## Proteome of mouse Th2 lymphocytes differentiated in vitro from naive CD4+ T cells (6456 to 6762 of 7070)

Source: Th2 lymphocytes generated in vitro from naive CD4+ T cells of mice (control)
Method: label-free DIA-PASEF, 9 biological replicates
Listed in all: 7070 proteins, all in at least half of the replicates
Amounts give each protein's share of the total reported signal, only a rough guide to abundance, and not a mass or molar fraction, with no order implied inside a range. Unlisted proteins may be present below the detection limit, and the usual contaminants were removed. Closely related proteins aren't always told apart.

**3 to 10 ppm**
2310057M21Rik
A630001G21Rik
A630089N07Rik
Aagab
Abhd18
Acad10
Actr6
Agpat2
Agtpbp1
Aifm2
AK157302
Alkbh1
Als2cl
Anapc11
Ap5b1
Ap5m1
Ap5z1
Apex2
Aplp2
Arid5b
Arl6
Arv1
Atf6
Atn1
Atp10a
Atp8b4
Atpaf2
Atpsckmt
B3GNT2
Bbc3
Bcl2l1
Bhlhe40
Bin3
Btbd1
Btg2
C2cd2l
C4b
Ccdc85c
Ccr8
Ccser2
Cd8a
Cdc42bpb
Cdkal1
Cep290
Cep76
Chn2
Chpf2
Ciao2a
Cir1
Cisd2
Cmip
Coa7
Col18a1
Commd4
Commd8
Cspp1
Cuedc1
Cxadr
Cyb5r4
D17h6s53e
Daglb
Dcaf10
Dhrs7
Dnmbp
Dscc1
Dtx2
Efcab7
Elp6
Entpd7
Epc2
Etv3
F2r
Fam117a
Fbh1
Fbxo9
Fbxw8
Fchsd2
Fem1c
Fhip1a
Fkrp
Fos
Foxn2
Frmd4b
G6pc3
Galnt3
Ganc
Garre1
Glrx5
Gorasp1
Gpn2
Gpr183
Gstm4
H2-Oa
Hid1
Hmbox1
Homer3
Idnk
Ifi203
Ikzf5
Iqsec1
Irf1
Iscu
Jade3
Kcnk5
Kdm8
Klhdc2
Klhl22
Kmt5a
Lamc1
Larp1b
Lcmt2
Lilrb4a
Llph
Lztr1
Mafk
Map2
Map9
Mcm8
Med13l
Mef2c
Mis12
Mrfap1
Msantd4
Mtg2
Mtnap1
Nadk
Ncf4
Nfkbie
Nlk
Nr2c1
Orc6
Pear1
Pex26
Phaf1
Phf1
Phyhd1
Pik3c2b
Pip4p2
Pla2g15
Plcb4
Plxna3
Poll
Prdm1
Prelid3b
Prkag2
Prkx
Prr14
Rab27b
Rab32
Rhbdd2
Rnf146
Rnf4
Rnpepl1
Romo1
Rpusd1
Scamp1
Sccpdh
Sec14l2
Selenoi
Sesn3
Setd5
Sfn
Sh3bp5l
Sik2
Skil
Slc12a9
Slc23a2
Slc25a46
Slc37a2
Slc41a3
Slf2
Slx4
Smox
Snrk
Sowahc
Sp6
Specc1
Spidr
Sqle
Srr
Srrd
Ssh2
St3gal6
Ston2
Talpid3
Tanc1
Tcf12
Tcf3
Tcp11l2
Thap4
Ticrr
Tmcc1
Tmem205
Tmsb15b1
Tor4a
Traf3ip2
Trappc2l
Trbv13-2
Trex1
Tsc22d2
Ttyh3
Tusc1
Twnk
Ube2e2
Ubxn8
Usp32
Vhl
Wdr41
Wrn
Yju2b
Yod1
Zfp180
Zfp358
Zfp644
Zfp866
Zhx2
Znf146
Znf48
Znf496
Znf652
Znhit1

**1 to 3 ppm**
1110004F10Rik
2900026A02Rik
Ahnak2
Alg1
Alms1
Arg1
Arhgef9
Arl2bp
Atg16l2
Atg4a-ps
Atrn
B4gat1
Brwd3
Btbd9
Btd
Ca2
Cdk10
Cenpi
Cep83
Cercam
Chtf8
Cop1
Cox7a2
Cript
Ctsh
Dnajc25
Erich1
Fam20a
Fam221a
Fam241b
Flcn
Foxp1
Frmd6
Fuom
Galc
Galnt12
Glt8d1
Gtpbp10
Herc3
Hmgxb4
Kdm6b
L3mbtl3
Mfn2
Mien1
Mzt2
Ndor1
Nrp2
Nudt15
Pacsin1
Pex19
Plppr3
Pnpla2
Poglut3
Polr3e
Pomp
Prorsd1
Rab3d
Rassf7
Rbks
Retreg1
Rnf130
Sall2
Sfi1
Sh3rf1
Simc1
Sla2
Smpdl3b
Spats2
Sppl2a
Stk11ip
Swi5
Tmem11
Tmem126a
Tmtc3
Tomm6
Tpk1
Trbv14
Trpm7
Trub1
Tsc22d3
Tspan6
Txndc16
Usp12
Zc3h8
Zkscan8
Znf629